# Intracellular proteome of Pyrenophora tritici-repentis isolate Ptr11137 mycelium (rows 1–263 of 1578)

Pyrenophora tritici-repentis is a necrotrophic fungus that causes tan spot, a leaf-spotting disease of wheat. Mycelium of the Australian race 1 isolate Ptr11137 was grown for three days in minimal liquid medium. Soluble intracellular proteins were extracted from the freeze-dried, ground mycelium, separated by isoelectric focusing and identified by LC-MS/MS against predicted proteins of a North American reference isolate. Proteins specific to this isolate, or encoded by genes missing from the reference annotation, could therefore not be identified.

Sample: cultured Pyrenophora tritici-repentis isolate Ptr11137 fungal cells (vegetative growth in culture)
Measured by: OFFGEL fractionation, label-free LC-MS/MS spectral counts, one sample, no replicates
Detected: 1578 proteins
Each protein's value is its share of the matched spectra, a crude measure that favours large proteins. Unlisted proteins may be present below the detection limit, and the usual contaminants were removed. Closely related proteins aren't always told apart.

1. PTRT_02977, Pyrenophora tritici-repentis 30 kDa heat shock protein (197 aa) — 1.6%
2. PTRT_03700, Pyrenophora tritici-repentis glyceraldehyde-3-phosphate dehydrogenase (338 aa) — 1.5%
3. PTRT_04252, Pyrenophora tritici-repentis conserved hypothetical protein (298 aa) — 1.3%
4. PTRT_04244, Pyrenophora tritici-repentis lovastatin nonaketide synthase (3876 aa) — 1.3%
5. PTRT_00836, Pyrenophora tritici-repentis phosphoglycerate kinase (418 aa) — 1.2%
6. PTRT_00298, Pyrenophora tritici-repentis elongation factor 1-alpha (458 aa) — 1.1%
7. PTRT_08792, Pyrenophora tritici-repentis pyruvate carboxylase (1197 aa) — 1%
8. PTRT_09343, Pyrenophora tritici-repentis peroxidase/catalase (761 aa) — 0.99%
9. PTRT_07391, Pyrenophora tritici-repentis heat shock protein 90 (703 aa) — 0.84%
10. PTRT_02097, Pyrenophora tritici-repentis major allergen Asp f 2 precursor (303 aa) — 0.82%
11. PTRT_05025, Pyrenophora tritici-repentis elongation factor 3 (1065 aa) — 0.81%
12. PTRT_10125, Pyrenophora tritici-repentis UTP-glucose-1-phosphate uridylyltransferase (493 aa) — 0.76%
13. PTRT_08255, Pyrenophora tritici-repentis fatty acid synthase subunit beta dehydratase (2071 aa) — 0.75%
14. PTRT_02664, Pyrenophora tritici-repentis heat shock 70 kDa protein (648 aa) — 0.74%
15. PTRT_11145, Pyrenophora tritici-repentis peptidyl-prolyl cis-trans isomerase (172 aa) — 0.71%
16. PTRT_11154, Pyrenophora tritici-repentis mannitol-1-phosphate 5-dehydrogenase (390 aa) — 0.69%
17. PTRT_04270, Pyrenophora tritici-repentis 5-methyltetrahydropteroyltriglutamate-homocysteine methyltransferase (767 aa) — 0.68%
18. PTRT_08145, Pyrenophora tritici-repentis 6-phosphofructokinase (786 aa) — 0.67%
19. PTRT_07978, Pyrenophora tritici-repentis inorganic pyrophosphatase (289 aa) — 0.66%
20. PTRT_08566, Pyrenophora tritici-repentis phosphoglucomutase (555 aa) — 0.65%
21. PTRT_01280, Pyrenophora tritici-repentis malate dehydrogenase (331 aa) — 0.65%
22. PTRT_05321, Pyrenophora tritici-repentis peroxiredoxin-2D (168 aa) — 0.64%
23. PTRT_08947, Pyrenophora tritici-repentis alcohol dehydrogenase 1 (385 aa) — 0.61%
24. PTRT_02789, Pyrenophora tritici-repentis enolase (440 aa) — 0.6%
25. PTRT_05837, Pyrenophora tritici-repentis cell division cycle protein 48 (819 aa) — 0.58%
26. PTRT_04924, Pyrenophora tritici-repentis elongation factor 2 (832 aa) — 0.55%
27. PTRT_05017, Pyrenophora tritici-repentis predicted protein (1368 aa) — 0.54%
28. PTRT_03365, Pyrenophora tritici-repentis aconitate hydratase, mitochondrial precursor (900 aa) — 0.53%
29. PTRT_00783, Pyrenophora tritici-repentis ATP-citrate synthase (ATP-citrate (pro-S-)-lyase) (659 aa) — 0.53%
30. PTRT_08747, Pyrenophora tritici-repentis glucosamine-fructose-6-phosphate aminotransferase (694 aa) — 0.52%
31. PTRT_02275, Pyrenophora tritici-repentis 6-phosphogluconate dehydrogenase 1 (494 aa) — 0.51%
32. PTRT_01915, Pyrenophora tritici-repentis acetyl-CoA carboxylase (2280 aa) — 0.5%
33. PTRT_07854, Pyrenophora tritici-repentis heat shock protein SSB (578 aa) — 0.49%
34. PTRT_06616, Pyrenophora tritici-repentis conserved hypothetical protein (1498 aa) — 0.49%
35. PTRT_01775, Pyrenophora tritici-repentis catalase B precursor (708 aa) — 0.48%
36. PTRT_06604, Pyrenophora tritici-repentis heat shock 70 kDa protein C precursor (656 aa) — 0.46%
37. PTRT_07186, Pyrenophora tritici-repentis NTF2 and RRM domain containing protein (528 aa) — 0.45%
38. PTRT_06083, Pyrenophora tritici-repentis aspartate aminotransferase, mitochondrial precursor (432 aa) — 0.44%
39. PTRT_08314, Pyrenophora tritici-repentis fructose-bisphosphate aldolase (367 aa) — 0.39%
40. PTRT_08254, Pyrenophora tritici-repentis fatty acid synthase subunit alpha reductase (1823 aa) — 0.39%
41. PTRT_07264, Pyrenophora tritici-repentis peroxiredoxin-6 (228 aa) — 0.39%
42. PTRT_00782, Pyrenophora tritici-repentis ATP-citrate synthase (ATP-citrate (pro-S-)-lyase) (487 aa) — 0.38%
43. PTRT_07960, Pyrenophora tritici-repentis acetyl-CoA acetyltransferase IB (399 aa) — 0.37%
44. PTRT_06682, Pyrenophora tritici-repentis ser/Thr protein phosphatase family protein (711 aa) — 0.37%
45. PTRT_05523, Pyrenophora tritici-repentis transcription factor RfeF (644 aa) — 0.36%
46. PTRT_05130, Pyrenophora tritici-repentis malate dehydrogenase, mitochondrial precursor (340 aa) — 0.36%
47. PTRT_03375, Pyrenophora tritici-repentis pyruvate decarboxylase (577 aa) — 0.36%
48. PTRT_05457, Pyrenophora tritici-repentis transketolase (685 aa) — 0.36%
49. PTRT_07429, Pyrenophora tritici-repentis pyruvate kinase (528 aa) — 0.34%
50. PTRT_01689, Pyrenophora tritici-repentis WD repeat containing protein 51A (317 aa) — 0.34%
51. PTRT_06151, Pyrenophora tritici-repentis hypothetical protein (1263 aa) — 0.34%
52. PTRT_11458, Pyrenophora tritici-repentis hypothetical protein (884 aa) — 0.34%
53. PTRT_00324, Pyrenophora tritici-repentis superoxide dismutase (155 aa) — 0.33%
54. PTRT_01677, Pyrenophora tritici-repentis FAD dependent oxidoreductase (549 aa) — 0.33%
55. PTRT_11299, Pyrenophora tritici-repentis peroxisomal multifunctional enzyme type 2 (904 aa) — 0.32%
56. PTRT_06142, Pyrenophora tritici-repentis carbonyl reductase 1 9-reductase (291 aa) — 0.3%
57. PTRT_00691, Pyrenophora tritici-repentis hypothetical protein (614 aa) — 0.3%
58. PTRT_10549, Pyrenophora tritici-repentis chaperone protein dnaK (1014 aa) — 0.3%
59. PTRT_11037, Pyrenophora tritici-repentis conserved hypothetical protein (223 aa) — 0.29%
60. PTRT_06366, Pyrenophora tritici-repentis protein disulfide-isomerase (525 aa) — 0.29%
61. PTRT_06407, Pyrenophora tritici-repentis serine hydroxymethyltransferase (472 aa) — 0.29%
62. PTRT_09274, Pyrenophora tritici-repentis RNP domain containing protein (380 aa) — 0.29%
63. PTRT_02942, Pyrenophora tritici-repentis ATP-dependent RNA helicase DED1 (687 aa) — 0.29%
64. PTRT_03081, Pyrenophora tritici-repentis aspartate aminotransferase (456 aa) — 0.27%
65. PTRT_03703, Pyrenophora tritici-repentis 1,4-alpha-glucan-branching enzyme (698 aa) — 0.27%
66. PTRT_01449, Pyrenophora tritici-repentis polyadenylate-binding protein (705 aa) — 0.27%
67. PTRT_02526, Pyrenophora tritici-repentis peptidyl-prolyl cis-trans isomerase D (375 aa) — 0.27%
68. PTRT_08189, Pyrenophora tritici-repentis cat eye syndrome critical region protein 5 precursor (495 aa) — 0.26%
69. PTRT_10858, Pyrenophora tritici-repentis sorbose reductase SOU1 (266 aa) — 0.26%
70. PTRT_05205, Pyrenophora tritici-repentis glycogen phosphorylase 1 (886 aa) — 0.26%
71. PTRT_08903, Pyrenophora tritici-repentis aspartate carbamoyltransferase (1841 aa) — 0.26%
72. PTRT_08958, Pyrenophora tritici-repentis multisynthetase complex auxiliary component p43 (465 aa) — 0.26%
73. PTRT_04629, Pyrenophora tritici-repentis UDP-N-acetylglucosamine pyrophosphorylase (494 aa) — 0.26%
74. PTRT_00211, Pyrenophora tritici-repentis 60S ribosomal protein L4-A (372 aa) — 0.26%
75. PTRT_00335, Pyrenophora tritici-repentis hypothetical protein (90 aa) — 0.25%
76. PTRT_01965, Pyrenophora tritici-repentis RNP domain containing protein (469 aa) — 0.25%
77. PTRT_00226, Pyrenophora tritici-repentis predicted protein (347 aa) — 0.25%
78. PTRT_04937, Pyrenophora tritici-repentis heat shock protein Hsp88 (724 aa) — 0.25%
79. PTRT_05755, Pyrenophora tritici-repentis triosephosphate isomerase (249 aa) — 0.24%
80. PTRT_05418, Pyrenophora tritici-repentis isoflavone reductase family protein (296 aa) — 0.24%
81. PTRT_05539, Pyrenophora tritici-repentis conserved hypothetical protein (942 aa) — 0.24%
82. PTRT_08079, Pyrenophora tritici-repentis conserved hypothetical protein (811 aa) — 0.24%
83. PTRT_01756, Pyrenophora tritici-repentis curved DNA-binding protein (414 aa) — 0.23%
84. PTRT_04243, Pyrenophora tritici-repentis 2OG-Fe(II) oxygenase (323 aa) — 0.23%
85. PTRT_08657, Pyrenophora tritici-repentis choline dehydrogenase (544 aa) — 0.23%
86. PTRT_00879, Pyrenophora tritici-repentis adenosylhomocysteinase A (450 aa) — 0.23%
87. PTRT_06266, Pyrenophora tritici-repentis beta-hexosaminidase precursor (615 aa) — 0.23%
88. PTRT_10878, Pyrenophora tritici-repentis vacuolar ATP synthase catalytic subunit A (608 aa) — 0.23%
89. PTRT_05566, Pyrenophora tritici-repentis translation initiation factor eIF4B (528 aa) — 0.23%
90. PTRT_11008, Pyrenophora tritici-repentis glycogen synthase (706 aa) — 0.22%
91. PTRT_11626, Pyrenophora tritici-repentis conserved hypothetical protein (510 aa) — 0.22%
92. PTRT_07632, Pyrenophora tritici-repentis 60S acidic ribosomal protein P0 (316 aa) — 0.22%
93. PTRT_08192, Pyrenophora tritici-repentis conserved hypothetical protein (954 aa) — 0.21%
94. PTRT_09868, Pyrenophora tritici-repentis 60S ribosomal protein L5-B (301 aa) — 0.21%
95. PTRT_01008, Pyrenophora tritici-repentis glucose-6-phosphate 1-dehydrogenase (510 aa) — 0.21%
96. PTRT_11470, Pyrenophora tritici-repentis S-adenosylmethionine synthetase (369 aa) — 0.21%
97. PTRT_10217, Pyrenophora tritici-repentis conserved hypothetical protein (392 aa) — 0.21%
98. PTRT_01434, Pyrenophora tritici-repentis ketol-acid reductoisomerase, mitochondrial precursor (365 aa) — 0.21%
99. PTRT_03987, Pyrenophora tritici-repentis glutamate synthase precursor (2134 aa) — 0.21%
100. PTRT_11238, Pyrenophora tritici-repentis glucose-6-phosphate isomerase (552 aa) — 0.2%
101. PTRT_07028, Pyrenophora tritici-repentis 40S ribosomal protein S4-B (263 aa) — 0.2%
102. PTRT_03315, Pyrenophora tritici-repentis trihydroxynaphthalene reductase (269 aa) — 0.2%
103. PTRT_04667, Pyrenophora tritici-repentis rubredoxin-NAD(+) reductase (549 aa) — 0.2%
104. PTRT_10905, Pyrenophora tritici-repentis aflatoxin B1 aldehyde reductase member 2 (317 aa) — 0.2%
105. PTRT_08457, Pyrenophora tritici-repentis conserved hypothetical protein (1001 aa) — 0.2%
106. PTRT_02505, Pyrenophora tritici-repentis conserved hypothetical protein (808 aa) — 0.2%
107. PTRT_08885, Pyrenophora tritici-repentis quinone oxidoreductase (347 aa) — 0.19%
108. PTRT_06600, Pyrenophora tritici-repentis NADPH dehydrogenase (435 aa) — 0.19%
109. PTRT_00535, Pyrenophora tritici-repentis GTP-dependent nucleic acid-binding protein engD (394 aa) — 0.19%
110. PTRT_05082, Pyrenophora tritici-repentis eukaryotic translation initiation factor 5A (163 aa) — 0.19%
111. PTRT_04242, Pyrenophora tritici-repentis conserved hypothetical protein (411 aa) — 0.19%
112. PTRT_03984, Pyrenophora tritici-repentis bifunctional purine biosynthesis protein ADE16 (594 aa) — 0.19%
113. PTRT_00167, Pyrenophora tritici-repentis hypothetical protein (1241 aa) — 0.19%
114. PTRT_08791, Pyrenophora tritici-repentis clathrin heavy chain (1686 aa) — 0.19%
115. PTRT_00062, Pyrenophora tritici-repentis 40S ribosomal protein S3-2 (267 aa) — 0.19%
116. PTRT_10269, Pyrenophora tritici-repentis inosine-5'-monophosphate dehydrogenase IMD2 (546 aa) — 0.19%
117. PTRT_04758, Pyrenophora tritici-repentis mRNA binding post-transcriptional regulator (Csx1) (491 aa) — 0.18%
118. PTRT_04019, Pyrenophora tritici-repentis 26S proteasome regulatory subunit rpn-8 (362 aa) — 0.18%
119. PTRT_09988, Pyrenophora tritici-repentis conserved hypothetical protein (127 aa) — 0.18%
120. PTRT_11542, Pyrenophora tritici-repentis WD repeat containing protein 2 (608 aa) — 0.18%
121. PTRT_05697, Pyrenophora tritici-repentis conserved hypothetical protein (210 aa) — 0.18%
122. PTRT_11142, Pyrenophora tritici-repentis cystathionine beta-synthase (521 aa) — 0.18%
123. PTRT_01144, Pyrenophora tritici-repentis glycyl-tRNA synthetase (658 aa) — 0.18%
124. PTRT_04732, Pyrenophora tritici-repentis conserved hypothetical protein (115 aa) — 0.18%
125. PTRT_02890, Pyrenophora tritici-repentis FK506-binding protein 1 (112 aa) — 0.18%
126. PTRT_07231, Pyrenophora tritici-repentis succinate-semialdehyde dehydrogenase, mitochondrial precursor (499 aa) — 0.18%
127. PTRT_02674, Pyrenophora tritici-repentis conserved hypothetical protein (241 aa) — 0.17%
128. PTRT_00859, Pyrenophora tritici-repentis cell wall biogenesis protein phosphatase Ssd1 (1362 aa) — 0.17%
129. PTRT_00616, Pyrenophora tritici-repentis acyl-CoA dehydrogenase family member 11 (478 aa) — 0.17%
130. PTRT_04936, Pyrenophora tritici-repentis dihydrolipoamide acetyltransferase component of pyruvate dehydrogenase (494 aa) — 0.17%
131. PTRT_06340, Pyrenophora tritici-repentis SEC14 cytosolic factor (346 aa) — 0.17%
132. PTRT_01447, Pyrenophora tritici-repentis 2-oxoglutarate dehydrogenase E1 component, mitochondrial precursor (1044 aa) — 0.17%
133. PTRT_08163, Pyrenophora tritici-repentis hydroxymethylglutaryl-CoA synthase (458 aa) — 0.17%
134. PTRT_01254, Pyrenophora tritici-repentis ATP-binding cassette sub-family F member 3 (621 aa) — 0.17%
135. PTRT_08487, Pyrenophora tritici-repentis RNA-binding protein Vip1 (261 aa) — 0.17%
136. PTRT_08648, Pyrenophora tritici-repentis zuotin (445 aa) — 0.17%
137. PTRT_02943, Pyrenophora tritici-repentis peptidyl-prolyl cis-trans isomerase B precursor (209 aa) — 0.16%
138. PTRT_06094, Pyrenophora tritici-repentis vacuolar ATP synthase subunit B (511 aa) — 0.16%
139. PTRT_08117, Pyrenophora tritici-repentis 26S protease regulatory subunit 7 (439 aa) — 0.16%
140. PTRT_08934, Pyrenophora tritici-repentis conserved hypothetical protein (180 aa) — 0.16%
141. PTRT_11856, Pyrenophora tritici-repentis conserved hypothetical protein (341 aa) — 0.16%
142. PTRT_07447, Pyrenophora tritici-repentis sulfate adenylyltransferase (579 aa) — 0.16%
143. PTRT_10394, Pyrenophora tritici-repentis elongation factor 1-gamma 1 (383 aa) — 0.16%
144. PTRT_03659, Pyrenophora tritici-repentis aminopeptidase 2 (886 aa) — 0.16%
145. PTRT_03485, Pyrenophora tritici-repentis aldo-keto reductase family 1 member C13 (298 aa) — 0.16%
146. PTRT_00277, Pyrenophora tritici-repentis Poly(rC)-binding protein 4 (365 aa) — 0.16%
147. PTRT_04860, Pyrenophora tritici-repentis isocitrate dehydrogenase subunit 2, mitochondrial precursor (385 aa) — 0.15%
148. PTRT_07653, Pyrenophora tritici-repentis fumarate reductase (637 aa) — 0.15%
149. PTRT_04254, Pyrenophora tritici-repentis FAD binding domain containing protein (541 aa) — 0.15%
150. PTRT_08408, Pyrenophora tritici-repentis conserved hypothetical protein (86 aa) — 0.15%
151. PTRT_03220, Pyrenophora tritici-repentis T-complex protein 1 subunit eta (560 aa) — 0.15%
152. PTRT_01221, Pyrenophora tritici-repentis conserved hypothetical protein (123 aa) — 0.15%
153. PTRT_06096, Pyrenophora tritici-repentis leucyl-tRNA synthetase (1163 aa) — 0.15%
154. PTRT_07803, Pyrenophora tritici-repentis chaperone protein dnaJ (427 aa) — 0.15%
155. PTRT_02720, Pyrenophora tritici-repentis aminopeptidase 2, mitochondrial precursor (941 aa) — 0.15%
156. PTRT_07175, Pyrenophora tritici-repentis glyoxal oxidase (826 aa) — 0.14%
157. PTRT_01982, Pyrenophora tritici-repentis trehalose-phosphatase (870 aa) — 0.14%
158. PTRT_01069, Pyrenophora tritici-repentis saccharopine dehydrogenase (481 aa) — 0.14%
159. PTRT_06305, Pyrenophora tritici-repentis threonyl-tRNA synthetase (769 aa) — 0.14%
160. PTRT_08390, Pyrenophora tritici-repentis conserved hypothetical protein (77 aa) — 0.14%
161. PTRT_01347, Pyrenophora tritici-repentis isocitrate dehydrogenase, mitochondrial precursor (417 aa) — 0.14%
162. PTRT_00325, Pyrenophora tritici-repentis transaldolase (325 aa) — 0.14%
163. PTRT_09987, Pyrenophora tritici-repentis conserved hypothetical protein (215 aa) — 0.14%
164. PTRT_05968, Pyrenophora tritici-repentis protein disulfide-isomerase A4 precursor (364 aa) — 0.14%
165. PTRT_06392, Pyrenophora tritici-repentis bifunctional protein GAL10 (334 aa) — 0.14%
166. PTRT_08590, Pyrenophora tritici-repentis ATP-dependent RNA helicase dbp2 (574 aa) — 0.14%
167. PTRT_08532, Pyrenophora tritici-repentis 26S protease regulatory subunit 6A (461 aa) — 0.14%
168. PTRT_06898, Pyrenophora tritici-repentis superoxide dismutase, mitochondrial precursor (250 aa) — 0.14%
169. PTRT_09900, Pyrenophora tritici-repentis S-(hydroxymethyl)glutathione dehydrogenase (380 aa) — 0.14%
170. PTRT_02840, Pyrenophora tritici-repentis isocitrate dehydrogenase subunit 1, mitochondrial precursor (385 aa) — 0.14%
171. PTRT_08369, Pyrenophora tritici-repentis conserved hypothetical protein (419 aa) — 0.14%
172. PTRT_08272, Pyrenophora tritici-repentis eukaryotic translation initiation factor 3 subunit C (859 aa) — 0.14%
173. PTRT_01489, Pyrenophora tritici-repentis mannose-1-phosphate guanyltransferase (337 aa) — 0.14%
174. PTRT_00087, Pyrenophora tritici-repentis 40S ribosomal protein S12 (152 aa) — 0.14%
175. PTRT_02712, Pyrenophora tritici-repentis eukaryotic translation initiation factor 3 subunit B (742 aa) — 0.14%
176. PTRT_08879, Pyrenophora tritici-repentis T-complex protein 1 subunit alpha (571 aa) — 0.14%
177. PTRT_04735, Pyrenophora tritici-repentis GTP-binding nuclear protein GSP1/Ran (215 aa) — 0.14%
178. PTRT_05182, Pyrenophora tritici-repentis 3-ketoacyl-CoA thiolase 1 (417 aa) — 0.14%
179. PTRT_07760, Pyrenophora tritici-repentis calcium/calmodulin-dependent protein kinase (403 aa) — 0.13%
180. PTRT_01287, Pyrenophora tritici-repentis transcriptional repressor rco-1 (594 aa) — 0.13%
181. PTRT_03535, Pyrenophora tritici-repentis DNA repair protein RAD23-like protein (383 aa) — 0.13%
182. PTRT_09344, Pyrenophora tritici-repentis predicted protein (912 aa) — 0.13%
183. PTRT_08000, Pyrenophora tritici-repentis calreticulin precursor (565 aa) — 0.13%
184. PTRT_00224, Pyrenophora tritici-repentis beta-glucosidase 2 precursor (720 aa) — 0.13%
185. PTRT_09018, Pyrenophora tritici-repentis HAD-superfamily hydrolase (249 aa) — 0.13%
186. PTRT_01000, Pyrenophora tritici-repentis 40S ribosomal protein S3aE-A (256 aa) — 0.13%
187. PTRT_07615, Pyrenophora tritici-repentis valyl-tRNA synthetase (1095 aa) — 0.13%
188. PTRT_03420, Pyrenophora tritici-repentis formate dehydrogenase (364 aa) — 0.13%
189. PTRT_01478, Pyrenophora tritici-repentis mannose-1-phosphate guanyltransferase 2 (426 aa) — 0.13%
190. PTRT_10051, Pyrenophora tritici-repentis anthranilate synthase component 2 (767 aa) — 0.13%
191. PTRT_02372, Pyrenophora tritici-repentis isochorismatase hydrolase (285 aa) — 0.13%
192. PTRT_10107, Pyrenophora tritici-repentis peptidyl-prolyl cis-trans isomerase H (189 aa) — 0.13%
193. PTRT_05676, Pyrenophora tritici-repentis fumarate hydratase, mitochondrial precursor (532 aa) — 0.13%
194. PTRT_08579, Pyrenophora tritici-repentis bifunctional aspartokinase/homoserine dehydrogenase 1 (372 aa) — 0.13%
195. PTRT_08131, Pyrenophora tritici-repentis 26S protease regulatory subunit 8 (390 aa) — 0.13%
196. PTRT_02546, Pyrenophora tritici-repentis T-complex protein 1 subunit gamma (549 aa) — 0.12%
197. PTRT_01378, Pyrenophora tritici-repentis short chain dehydrogenase/reductase (339 aa) — 0.12%
198. PTRT_11440, Pyrenophora tritici-repentis UDP-galactopyranose mutase (520 aa) — 0.12%
199. PTRT_00629, Pyrenophora tritici-repentis 26S protease regulatory subunit 6B (465 aa) — 0.12%
200. PTRT_08598, Pyrenophora tritici-repentis N-acetylglucosamine-phosphate mutase (553 aa) — 0.12%
201. PTRT_08214, Pyrenophora tritici-repentis phospho-2-dehydro-3-deoxyheptonate aldolase (374 aa) — 0.12%
202. PTRT_08111, Pyrenophora tritici-repentis 60S ribosomal protein L3 (393 aa) — 0.12%
203. PTRT_01819, Pyrenophora tritici-repentis subtilase-type proteinase psp3 precursor (506 aa) — 0.12%
204. PTRT_06202, Pyrenophora tritici-repentis linoleate diol synthase (Linoleate (8R)-dioxygenase) (1124 aa) — 0.12%
205. PTRT_00134, Pyrenophora tritici-repentis beta-Ala-His dipeptidase (477 aa) — 0.12%
206. PTRT_05537, Pyrenophora tritici-repentis short chain dehydrogenase (270 aa) — 0.12%
207. PTRT_10346, Pyrenophora tritici-repentis adenosine kinase (357 aa) — 0.12%
208. PTRT_06494, Pyrenophora tritici-repentis alanine aminotransferase 2 (487 aa) — 0.12%
209. PTRT_00998, Pyrenophora tritici-repentis GTP cyclohydrolase II (519 aa) — 0.12%
210. PTRT_07353, Pyrenophora tritici-repentis chaperone protein dnaK (571 aa) — 0.12%
211. PTRT_02930, Pyrenophora tritici-repentis oxidoreductase domain containing protein (401 aa) — 0.12%
212. PTRT_08852, Pyrenophora tritici-repentis conserved hypothetical protein (622 aa) — 0.12%
213. PTRT_04096, Pyrenophora tritici-repentis diphosphomevalonate decarboxylase (399 aa) — 0.12%
214. PTRT_02689, Pyrenophora tritici-repentis C-1-tetrahydrofolate synthase (664 aa) — 0.12%
215. PTRT_03673, Pyrenophora tritici-repentis conserved hypothetical protein (457 aa) — 0.12%
216. PTRT_08880, Pyrenophora tritici-repentis prolyl-tRNA synthetase 2 (563 aa) — 0.12%
217. PTRT_09327, Pyrenophora tritici-repentis conserved hypothetical protein (561 aa) — 0.12%
218. PTRT_02000, Pyrenophora tritici-repentis coatomer subunit alpha (1020 aa) — 0.12%
219. PTRT_07832, Pyrenophora tritici-repentis eukaryotic translation initiation factor 3 subunit D (576 aa) — 0.12%
220. PTRT_03731, Pyrenophora tritici-repentis UBA/TS-N domain containing protein (1365 aa) — 0.12%
221. PTRT_08724, Pyrenophora tritici-repentis adenylate kinase isoenzyme 1 (309 aa) — 0.12%
222. PTRT_08118, Pyrenophora tritici-repentis T-complex protein 1 subunit delta (532 aa) — 0.11%
223. PTRT_03359, Pyrenophora tritici-repentis conserved hypothetical protein (714 aa) — 0.11%
224. PTRT_08523, Pyrenophora tritici-repentis eukaryotic initiation factor 4F subunit p130 (1159 aa) — 0.11%
225. PTRT_02777, Pyrenophora tritici-repentis T-complex protein 1 subunit beta (529 aa) — 0.11%
226. PTRT_11478, Pyrenophora tritici-repentis NAD-specific glutamate dehydrogenase (1069 aa) — 0.11%
227. PTRT_02259, Pyrenophora tritici-repentis S-(hydroxymethyl)glutathione dehydrogenase (414 aa) — 0.11%
228. PTRT_02912, Pyrenophora tritici-repentis glycogen debranching enzyme (1568 aa) — 0.11%
229. PTRT_07151, Pyrenophora tritici-repentis eukaryotic translation initiation factor 3 110 kDa subunit (1092 aa) — 0.11%
230. PTRT_11174, Pyrenophora tritici-repentis thimet oligopeptidase (725 aa) — 0.11%
231. PTRT_01734, Pyrenophora tritici-repentis glutamine synthetase (384 aa) — 0.11%
232. PTRT_07112, Pyrenophora tritici-repentis 60S ribosomal protein L21-A (161 aa) — 0.11%
233. PTRT_05380, Pyrenophora tritici-repentis nascent polypeptide-associated complex subunit beta (162 aa) — 0.11%
234. PTRT_07976, Pyrenophora tritici-repentis conserved hypothetical protein (169 aa) — 0.11%
235. PTRT_08491, Pyrenophora tritici-repentis conserved hypothetical protein (451 aa) — 0.11%
236. PTRT_10253, Pyrenophora tritici-repentis conserved hypothetical protein (153 aa) — 0.11%
237. PTRT_03339, Pyrenophora tritici-repentis 26S protease regulatory subunit 6B (422 aa) — 0.11%
238. PTRT_03029, Pyrenophora tritici-repentis 40S ribosomal protein S17 (148 aa) — 0.11%
239. PTRT_00574, Pyrenophora tritici-repentis CORD and CS domain containing protein (317 aa) — 0.11%
240. PTRT_07655, Pyrenophora tritici-repentis alanyl-tRNA synthetase (967 aa) — 0.1%
241. PTRT_10263, Pyrenophora tritici-repentis conserved hypothetical protein (141 aa) — 0.1%
242. PTRT_11256, Pyrenophora tritici-repentis heat shock 70 kDa protein, mitochondrial precursor (673 aa) — 0.1%
243. PTRT_11437, Pyrenophora tritici-repentis phosphoribosylaminoimidazole carboxylase (569 aa) — 0.1%
244. PTRT_03702, Pyrenophora tritici-repentis ATP synthase subunit beta (499 aa) — 0.1%
245. PTRT_05577, Pyrenophora tritici-repentis 40S ribosomal protein S6-B (240 aa) — 0.1%
246. PTRT_06997, Pyrenophora tritici-repentis S-formylglutathione hydrolase (288 aa) — 0.1%
247. PTRT_05220, Pyrenophora tritici-repentis conserved hypothetical protein (490 aa) — 0.1%
248. PTRT_11454, Pyrenophora tritici-repentis lactonase (400 aa) — 0.1%
249. PTRT_06560, Pyrenophora tritici-repentis aldehyde reductase 1 (329 aa) — 0.1%
250. PTRT_09939, Pyrenophora tritici-repentis phospholipase D Active site motif protein (1003 aa) — 0.099%
251. PTRT_11229, Pyrenophora tritici-repentis alcohol dehydrogenase (613 aa) — 0.099%
252. PTRT_09010, Pyrenophora tritici-repentis sulfite reductase hemoprotein beta-component (1530 aa) — 0.099%
253. PTRT_08990, Pyrenophora tritici-repentis ubiquitin-activating enzyme E1 (1047 aa) — 0.099%
254. PTRT_06833, Pyrenophora tritici-repentis predicted protein (1495 aa) — 0.099%
255. PTRT_03835, Pyrenophora tritici-repentis guanylate kinase (207 aa) — 0.099%
256. PTRT_00656, Pyrenophora tritici-repentis vacuolar ATP synthase subunit C (394 aa) — 0.098%
257. PTRT_06086, Pyrenophora tritici-repentis mannose-6-phosphate isomerase (408 aa) — 0.098%
258. PTRT_04229, Pyrenophora tritici-repentis septin-7 (341 aa) — 0.098%
259. PTRT_02385, Pyrenophora tritici-repentis conserved hypothetical protein (2206 aa) — 0.097%
260. PTRT_06035, Pyrenophora tritici-repentis far upstream element-binding protein 2 (573 aa) — 0.097%
261. PTRT_06597, Pyrenophora tritici-repentis zinc-binding oxidoreductase ToxD (343 aa) — 0.096%
262. PTRT_06196, Pyrenophora tritici-repentis malate synthase (526 aa) — 0.096%
263. PTRT_07851, Pyrenophora tritici-repentis protein disulfide-isomerase MPD1 precursor (500 aa) — 0.096%

Core carbon metabolism dominates the top ranks: glyceraldehyde-3-phosphate dehydrogenase, phosphoglycerate kinase, enolase, phosphofructokinase and pyruvate kinase sit alongside elongation factors and the Hsp90 and Hsp70 chaperones. Lipid synthesis enzymes also rank high, including both fatty acid synthase subunits, acetyl-CoA carboxylase and ATP-citrate synthase, together with a polyketide synthase annotated as a lovastatin nonaketide synthase. Abundance here is estimated from spectral counts, which tend to favour very large proteins such as these synthases.